Ak6 Adenylate kinase isoenzyme 6, Rattus norvegicus [Q5EB68]

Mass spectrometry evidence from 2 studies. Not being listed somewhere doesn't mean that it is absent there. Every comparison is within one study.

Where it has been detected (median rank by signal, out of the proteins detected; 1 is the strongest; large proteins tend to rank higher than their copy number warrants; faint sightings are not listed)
• INS-1E cells [#4200 of 10000 (1 study)]
• NR8383 cells [#3500 of 6000 (1 study)]

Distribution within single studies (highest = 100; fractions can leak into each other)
• fractions of INS-1E cells: cytoplasm 100, whole 45

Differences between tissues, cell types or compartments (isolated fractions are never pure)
• cytoplasm vs total lysate — Rattus norvegicus INS-1E cells — 1.5-fold higher (n=3)
• nucleus vs total lysate — Rattus norvegicus INS-1E cells — quantified only in total (n=3)